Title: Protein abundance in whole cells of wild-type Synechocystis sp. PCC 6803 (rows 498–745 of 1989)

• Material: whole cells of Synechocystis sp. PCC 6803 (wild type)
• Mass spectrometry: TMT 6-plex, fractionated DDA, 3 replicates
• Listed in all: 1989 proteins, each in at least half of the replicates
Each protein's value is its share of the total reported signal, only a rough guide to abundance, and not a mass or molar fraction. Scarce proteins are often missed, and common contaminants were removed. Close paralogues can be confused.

• sll1757 Sll1757 protein [0.056%]
• slr2143 L-cysteine/cystine lyase [0.056%]
• sll0048 unknown protein [0.055%]
• ccmK4 Carboxysome shell protein CcmK4 [0.055%]
• slr2072 L-threonine deaminase [0.055%]
• sll0274 Sll0274 protein [0.055%]
• rpmI Large ribosomal subunit protein bL35 [0.055%]
• thyX Flavin-dependent thymidylate synthase [0.055%]
• ssr0332 Ssr0332 protein [0.055%]
• slr1342 Slr1342 protein [0.055%]
• slr1385 unknown protein [0.055%]
• folD Bifunctional protein FolD [0.055%]
• sll1654 Universal stress protein Sll1654 [0.055%]
• slr0191 amidase enhancer, periplasmic protein [0.054%]
• slr0721 malic enzyme [0.054%]
• argD Acetylornithine aminotransferase [0.054%]
• rub Rubredoxin [0.054%]
• fabG 3-oxoacyl-[acyl-carrier-protein] reductase [0.054%]
• sll1178 Uncharacterized protein sll1178 [0.054%]
• slr0891 N-acetylmuramoyl-L-alanine amidase [0.054%]
• sll1688 threonine synthase [0.054%]
• hisZ ATP phosphoribosyltransferase regulatory subunit [0.054%]
• slr0315 probable oxidoreductase [0.054%]
• sll1060 UPF0182 protein sll1060 [0.054%]
• sll1390 Sll1390 protein [0.054%]
• rplM Large ribosomal subunit protein uL13 [0.054%]
• slr6095 type I restriction-modification system, M subunit (fragment) [0.053%]
• sll0822 Sll0822 protein [0.053%]
• sll0445 unknown protein [0.053%]
• purQ Phosphoribosylformylglycinamidine synthase subunit PurQ [0.053%]
• slr0942 Aldo/keto reductase slr0942 [0.053%]
• rpsR Small ribosomal subunit protein bS18 [0.053%]
• slr0731 Slr0731 protein [0.053%]
• pgl 6-phosphogluconolactonase [0.053%]
• slr0516 Uncharacterized protein slr0516 [0.053%]
• sll0759 ABC transporter ATP-binding protein [0.052%]
• slr0439 unknown protein [0.052%]
• pheS Phenylalanine--tRNA ligase alpha subunit [0.052%]
• murD UDP-N-acetylmuramoylalanine--D-glutamate ligase [0.052%]
• slr1923 Slr1923 protein [0.052%]
• slr1087 Slr1087 protein [0.052%]
• cysS Cysteine--tRNA ligase [0.052%]
• slr0503 Ycf66-like protein [0.052%]
• ftsH1 ATP-dependent zinc metalloprotease FtsH 1 [0.052%]
• sll1080 ABC transport system substrate-binding protein [0.052%]
• gpx2 Hydroperoxy fatty acid reductase Gpx2 [0.052%]
• atpF ATP synthase subunit b [0.052%]
• pyrH Uridylate kinase [0.052%]
• slr1028 unknown protein [0.052%]
• sll5075 Sll5075 protein [0.052%]
• slr0723 Slr0723 protein [0.052%]
• sll1242 Uncharacterized methyltransferase sll1242 [0.052%]
• slr0689 Slr0689 protein [0.052%]
• sll1949 unknown protein [0.052%]
• sll0006 putative aminotransferase [0.051%]
• sll1334 two-component sensor histidine kinase [0.051%]
• rplN Large ribosomal subunit protein uL14 [0.051%]
• ndhA NAD(P)H-quinone oxidoreductase subunit 1 [0.051%]
• slr0923 Probable small ribosomal subunit protein cS23 [0.051%]
• gshB Glutathione synthetase [0.051%]
• aroA 3-phosphoshikimate 1-carboxyvinyltransferase [0.051%]
• sll1680 peptide-methionine (R)-S-oxide reductase [0.05%]
• slr1557 Slr1557 protein [0.05%]
• slr1102 Slr1102 protein [0.05%]
• slr0039 Uncharacterized protein slr0039 [0.05%]
• lysS Lysine--tRNA ligase [0.05%]
• sll1514 16.6 kDa small heat shock protein, molecular chaperone [0.05%]
• sll1424 Sll1424 protein [0.05%]
• ssl2874 Putative regulatory protein ssl2874 [0.05%]
• sll0335 Uncharacterized protein sll0335 [0.05%]
• ndhJ NAD(P)H-quinone oxidoreductase subunit J [0.05%]
• proA1 Gamma-glutamyl phosphate reductase 1 [0.049%]
• frmA S-(hydroxymethyl)glutathione dehydrogenase [0.049%]
• slr1140 DegT/DnrJ/EryC1/StrS family protein [0.049%]
• slr1648 Slr1648 protein [0.049%]
• lpxD UDP-3-O-acylglucosamine N-acyltransferase [0.049%]
• slr0280 Slr0280 protein [0.049%]
• slr1048 hypothetical protein [0.049%]
• slr2131 RND multidrug efflux transporter [0.049%]
• mtnP S-methyl-5'-thioadenosine phosphorylase [0.049%]
• ndhG NAD(P)H-quinone oxidoreductase chain 6 [0.049%]
• sll0887 putative modulator of DNA gyrase [0.049%]
• slr1143 Slr1143 protein [0.048%]
• slr1841 probable porin [0.048%]
• slr2018 unknown protein [0.048%]
• pcyA Phycocyanobilin:ferredoxin oxidoreductase [0.048%]
• sll0936 Uncharacterized protein sll0936 [0.048%]
• sll1825 Aklaviketone reductase [0.048%]
• sll1466 probable glycosyltransferase [0.048%]
• sll0043 positive phototaxis protein, homologous to chemotaxis protein CheA, two-component hybrid histidine kinase [0.048%]
• slr1612 Slr1612 protein [0.048%]
• slr2144 periplasmic protein, function unknown [0.048%]
• slr2071 unknown protein [0.048%]
• sll1223 diaphorase subunit of the bidirectional hydrogenase [0.047%]
• nadB L-aspartate oxidase [0.047%]
• sll1151 unknown protein [0.047%]
• bipA Large ribosomal subunit assembly factor BipA [0.047%]
• pds Phytoene dehydrogenase [0.047%]
• slr0201 heterodisulfide reductase subunit B [0.047%]
• malQ 4-alpha-glucanotransferase [0.046%]
• slr0207 gluconokinase [0.046%]
• der GTPase Der [0.046%]
• slr1056 unknown protein [0.046%]
• sll1546 exopolyphosphatase [0.046%]
• ispH 4-hydroxy-3-methylbut-2-enyl diphosphate reductase [0.046%]
• sll1888 two-component sensor histidine kinase [0.046%]
• pacS Probable copper-transporting ATPase PacS [0.046%]
• panC/cmk Bifunctional pantoate ligase/cytidylate kinase [0.046%]
• smc Chromosome partition protein Smc [0.046%]
• chlM Magnesium-protoporphyrin O-methyltransferase [0.046%]
• sll1106 Sll1106 protein [0.046%]
• hisA 1-(5-phosphoribosyl)-5-[(5-phosphoribosylamino)methylideneamino] imidazole-4-carboxamide isomerase [0.045%]
• sll0630 unknown protein [0.045%]
• tpiA Triosephosphate isomerase [0.045%]
• narB Nitrate reductase [0.045%]
• slr0106 unknown protein [0.045%]
• sll1673 two-component response regulator [0.045%]
• slr0635 Slr0635 protein [0.045%]
• ssr2998 hypothetical protein [0.045%]
• sll0022 unknown protein [0.045%]
• slr0075 Probable ATP-dependent transporter slr0075 [0.045%]
• slr0605 Slr0605 protein [0.045%]
• rpmF Large ribosomal subunit protein bL32 [0.045%]
• sll1961 Sll1961 protein [0.045%]
• dapA 4-hydroxy-tetrahydrodipicolinate synthase [0.045%]
• slr1962 probable extracellular solute-binding protein [0.045%]
• slr0645 Slr0645 protein [0.045%]
• slr1379 quinol oxidase subunit I [0.045%]
• psbP CyanoP [0.045%]
• rplP Large ribosomal subunit protein uL16 [0.044%]
• sll1582 unknown protein [0.044%]
• rpmE Large ribosomal subunit protein bL31 [0.044%]
• slr0836 dTDP-glucose 4,6-dehydratase [0.044%]
• ndhO NAD(P)H-quinone oxidoreductase subunit O [0.044%]
• lpxA Acyl-[acyl-carrier-protein]--UDP-N-acetylglucosamine O-acyltransferase [0.044%]
• sll1530 unknown protein [0.044%]
• slr1067 UDP-glucose 4-epimerase [0.044%]
• uvrA UvrABC system protein A [0.044%]
• sll5034 Sll5034 protein [0.044%]
• gtr Glucose transport protein [0.044%]
• ssr1114 Ssr1114 protein [0.044%]
• sll0002 penicillin-binding protein [0.044%]
• slr1411 Putative nickel insertion protein [0.043%]
• slr1277 pilus assembly protein homologous to general secretion pathway protein D [0.043%]
• slr1968 unknown protein [0.043%]
• slr1205 similar to chlorobenzene dioxygenase, ferredoxin component [0.043%]
• slr1270 periplasmic protein, function unknown [0.043%]
• sll0680 phosphate-binding periplasmic protein precursor (PBP) [0.043%]
• sll0867 Sll0867 protein [0.043%]
• slr1735 ATP-binding subunit of the ABC-type Bgt permease for basic amino acids and glutamine [0.043%]
• futA1 Iron uptake protein A1 [0.043%]
• sll1009 unknown protein [0.043%]
• slr0435 biotin carboxyl carrier protein of acetyl-CoA carboxylase [0.043%]
• sll0645 unknown protein [0.043%]
• def Peptide deformylase [0.043%]
• rpmG Large ribosomal subunit protein bL33 [0.043%]
• slr2123 similar to D-3-phosphoglycerate dehydrogenase [0.042%]
• sll0873 Carboxyaminopropylagmatine decarboxylase [0.042%]
• sll1296 two-component hybrid sensor and regulator [0.042%]
• rsmH Ribosomal RNA small subunit methyltransferase H [0.042%]
• sll1217 unknown protein [0.042%]
• sll7090 unknown protein [0.042%]
• slr0841 periplasmic protein, function unknown [0.042%]
• upp Uracil phosphoribosyltransferase [0.042%]
• slr2088 acetohydroxy acid synthase [0.042%]
• slr2005 periplasmic protein, function unknown [0.042%]
• hemE Uroporphyrinogen decarboxylase [0.042%]
• sll1089 periplasmic protein, function unknown [0.042%]
• ssl2595 Ssl2595 protein [0.042%]
• slr0477 phosphoribosylglycinamide formyltransferase [0.041%]
• slr1224 ATP-binding protein of sugar ABC transporter [0.041%]
• pxcA Proton extrusion protein PxcA [0.041%]
• ddl D-alanine--D-alanine ligase [0.041%]
• accD Acetyl-coenzyme A carboxylase carboxyl transferase subunit beta [0.041%]
• rpsT Small ribosomal subunit protein bS20 [0.041%]
• slr2017 type 4 pilin-like protein, essential for motility [0.041%]
• hom Homoserine dehydrogenase [0.041%]
• slr0600 NADP-thioredoxin reductase [0.041%]
• sll0816 Uncharacterized oxidoreductase sll0816 [0.041%]
• slr0260 cob(I)alamin adenosyltransferase [0.041%]
• gdmH Guanidine hydrolase [0.041%]
• cmpC Bicarbonate transport ATP-binding protein CmpC [0.04%]
• slr0947 response regulator for energy transfer from phycobilisomes to photosystems [0.04%]
• sll1384 similar to DnaJ protein [0.04%]
• slr1615 perosamine synthetase [0.04%]
• sll0755 Putative peroxiredoxin sll0755 [0.04%]
• slr1139 Thioredoxin-like protein slr1139 [0.04%]
• sll0912 ABC transporter ATP binding protein [0.04%]
• bfrB Bacterioferritin BfrB [0.04%]
• kdpB Potassium-transporting ATPase ATP-binding subunit [0.04%]
• bioU (S)-8-amino-7-oxononanoate synthase BioU [0.04%]
• comB Probable 2-phosphosulfolactate phosphatase [0.04%]
• dfa2 Putative diflavin flavoprotein A 2 [0.04%]
• slr1240 unknown protein [0.04%]
• slr1220 Slr1220 protein [0.04%]
• slr1541 Slr1541 protein [0.04%]
• sll1484 type 2 NADH dehydrogenase [0.039%]
• slr2124 3-oxoacyl-[acyl-carrier protein] reductase [0.039%]
• glyQ Glycine--tRNA ligase alpha subunit [0.039%]
• sll0997 Probable thylakoid lumen protein sll0997 [0.039%]
• uvrB UvrABC system protein B [0.039%]
• tmk Thymidylate kinase [0.039%]
• slr0451 putative helicase [0.039%]
• dxs 1-deoxy-D-xylulose-5-phosphate synthase [0.039%]
• sll8001 Sll8001 protein [0.039%]
• slr0237 glycogen operon protein GlgX homolog [0.039%]
• sll1456 unknown protein [0.039%]
• cysC Probable adenylyl-sulfate kinase [0.039%]
• gatC Glutamyl-tRNA(Gln) amidotransferase subunit C [0.039%]
• sll0441 unknown protein [0.039%]
• slr0869 Slr0869 protein [0.039%]
• slr1949 Thylakoid membrane protein slr1949 [0.039%]
• queA S-adenosylmethionine:tRNA ribosyltransferase-isomerase [0.039%]
• parC DNA topoisomerase 4 subunit A [0.039%]
• slr8016 plasmid partitioning protein, ParB [0.039%]
• ssl2245 unknown protein [0.039%]
• atpC ATP synthase epsilon chain [0.038%]
• slr0809 dTDP-glucose 4,6-dehydratase [0.038%]
• slr0697 5-oxoprolinase homolog [0.038%]
• ssr0693 unknown protein [0.038%]
• slr1588 two-component transcription regulator [0.038%]
• ureG Urease accessory protein UreG [0.038%]
• slr0821 Putative sulfur carrier protein slr0821 [0.038%]
• dapF Diaminopimelate epimerase [0.038%]
• ycf4 Photosystem I assembly protein Ycf4 [0.038%]
• sll0169 cell division protein Ftn2 homolog [0.038%]
• sll0923 unknown protein [0.038%]
• slr0535 protease [0.038%]
• tyrS Tyrosine--tRNA ligase [0.038%]
• pma1 Cation-transporting ATPase pma1 [0.038%]
• fda Fructose-bisphosphate aldolase class 1 [0.038%]
• ccmK1 Carboxysome shell protein CcmK1 [0.038%]
• slr1998 Slr1998 protein [0.038%]
• slr6039 Slr6039 protein [0.038%]
• proA2 Gamma-glutamyl phosphate reductase 2 [0.038%]
• slr2141 Methylenetetrahydrofolate reductase [0.038%]
• sll1118 UPF0145 protein sll118 [0.037%]
• nnr Bifunctional NAD(P)H-hydrate repair enzyme Nnr [0.037%]
• slr0581 unknown protein [0.037%]
• ssr1480 putative RNA-binding protein [0.037%]
• mnmG tRNA uridine 5-carboxymethylaminomethyl modification enzyme MnmG [0.037%]
• drgA Protein DrgA [0.037%]
• cynS Cyanate hydratase [0.037%]
• sll0493 Sll0493 protein [0.037%]
• pdxJ Pyridoxine 5'-phosphate synthase [0.037%]
• slr0619 Slr0619 protein [0.037%]
• rplQ Large ribosomal subunit protein bL17 [0.037%]
• hisI Histidine biosynthesis bifunctional protein HisIE [0.037%]